Rab6b, Ras-related protein Rab-6B in Rattus norvegicus

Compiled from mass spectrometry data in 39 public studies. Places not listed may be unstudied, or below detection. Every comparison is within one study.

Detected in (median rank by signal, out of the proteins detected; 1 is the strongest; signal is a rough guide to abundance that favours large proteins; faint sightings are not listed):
medial amygdala [no. 170 of 4500 (1 study)]
medial prefrontal cortex [no. 280 of 4500 (1 study)]
cerebral cortex [no. 380 of 3900 (1 study)]
bone marrow mesenchymal stromal cells [no. 730 of 7300 (1 study)]
PC12 cells [no. 680 of 3600 (1 study)]
frontal cortex [no. 1000 of 5800 (2 studies, 400 to 1700)]
brain [no. 1000 of 3300 (5 studies, 230 to 2400)]
spinal cord [no. 1600 of 6700 (2 studies, 640 to 2500)]
hippocampus [no. 1300 of 4200 (10 studies, middle half 400 to 1600)]
trigeminal ganglion [no. 1500 of 4800 (1 study)]
cortical neurons [no. 1200 of 3300 (2 studies, 810 to 1600)]
neocortex [no. 1300 of 3300 (1 study)]
oligodendrocyte precursor cells [no. 1600 of 3400 (1 study)]
lung [no. 2400 of 7600 (2 studies, 920 to 3800)]
nucleus accumbens [no. 2200 of 5900 (2 studies, 2100 to 2200)]
skeletal muscle [no. 1800 of 3400 (1 study)]
neurointermediate lobe of pituitary [no. 3400 of 7400 (2 studies, 3200 to 3600)]
cerebellar white matter [no. 3400 of 4900 (1 study)]
INS-1E cells [no. 6800 of 10000 (1 study)]

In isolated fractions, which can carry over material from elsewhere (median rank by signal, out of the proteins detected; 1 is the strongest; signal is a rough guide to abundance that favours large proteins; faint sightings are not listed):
brain, synaptic vesicles [no. 140 of 2300 (2 studies, 42 to 250)]
frontal cortex, synaptosomes [no. 340 of 6700 (1 study)]
striatum, membranes [no. 290 of 2400 (1 study)]
hippocampus, synaptoneurosomes [no. 770 of 3800 (1 study)]

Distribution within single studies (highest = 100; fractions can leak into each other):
lung 100, testis 84, kidney 75, skeletal muscle 38

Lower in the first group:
membrane-enriched fraction of rat L6 myoblast cell line differentiated into myotubes | 1 day of differentiation vs undifferentiated myoblasts | 1.4x (n=3)

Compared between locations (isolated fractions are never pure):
Rattus norvegicus brain | synaptic vesicle fraction vs synaptosome fraction | 7.7x higher (n=3)
Rattus norvegicus | brain vs liver | quantified only in brain (n=3)
Rattus norvegicus | leg muscle vs kidney | 1.8x lower (n=4)